== GTDC1 tRNA-queuosine alpha-mannosyltransferase in Homo sapiens [Q4AE62] ==

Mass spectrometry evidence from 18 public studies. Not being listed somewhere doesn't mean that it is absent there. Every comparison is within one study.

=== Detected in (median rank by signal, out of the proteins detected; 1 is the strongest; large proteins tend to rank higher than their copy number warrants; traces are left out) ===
* NT2-D1 cells [rank 1800 of 4800 (1 study)]
* blastocyst [rank 3500 of 5800 (1 study)]
* peripheral blood mononuclear cells [rank 3700 of 6300 (1 study)]
* Merkel cell carcinoma xenograft tumor (Homo sapiens with Mus musculus) [rank 5000 of 11000 (1 study)]
* head and neck squamous cell carcinoma tumor [rank 5000 of 9200 (1 study)]
* urothelial cells [rank 4800 of 7500 (1 study)]
* urothelial cells (Homo sapiens with BK polyomavirus) [rank 4900 of 7500 (1 study)]
* induced pluripotent stem cells [rank 5400 of 7900 (2 studies)]
* prefrontal cortex [rank 5700 of 8500 (1 study)]

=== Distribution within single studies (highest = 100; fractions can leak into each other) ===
* COG-LL-394h cells 100, RCH-ACV cells 75, NALL-1 cells 72, MN-60 cells 72, down to DND-41 cells 28

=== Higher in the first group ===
* human A431 epidermoid carcinoma cells; gefitinib (48 h) vs untreated, both with BCL6 siRNA: 1.3x (n=3)
* human iPSC-derived cells carrying doxycycline-inducible NGN2, cultured feeder-free; day 7 of neuronal induction vs undifferentiated iPSCs: quantified only in Day 7 neurons (n=3)
* human KOLF2.1J iPSCs differentiated into neurons in culture; day 3 of neuronal differentiation vs undifferentiated iPSCs: 1.7x (n=5)
* human KOLF2.1J iPSCs differentiated into neurons in culture; day 7 of neuronal differentiation vs undifferentiated iPSCs: 1.8x (n=5)
* human KOLF2.1J iPSCs differentiated into neurons in culture; day 10 of neuronal differentiation vs undifferentiated iPSCs: 2.3x (n=5)
* human KOLF2.1J iPSCs differentiated into neurons in culture; day 14 of neuronal differentiation vs undifferentiated iPSCs: 2x (n=5); this study has 2 more such comparisons
* human OCI-Ly18 diffuse large B cell lymphoma cells; EZH2 inhibitor vs DMSO: 1.6x (n=4)
* human RC-K8 lymphoma cell clones; ZNF217 knockout vs wild type: 1.4x (n=4)
* human SH-SY5Y neuroblastoma cells; differentiation for 10 days vs undifferentiated, wild type: quantified only in WT differentiated 10 (n=3)

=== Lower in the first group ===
* human induced pluripotent stem cells 201B7 vs human dermal fibroblasts HDF1388 in culture; iPSC 201B7 vs parental dermal fibroblasts: 3.1x (n=3)
* human induced pluripotent stem cells differentiated into keratinocytes in culture; passage 0 vs day 17 of differentiation: 1.6x (n=5)

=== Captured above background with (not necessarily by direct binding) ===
* streptavidin pull-downs from primary human cardiac fibroblasts expressing BioID2 constructs; MYC-BioID2-WWTR1 (TAZ) pull-down vs empty MYC-BioID2 pull-down: quantified only in TAZ bait (n=2)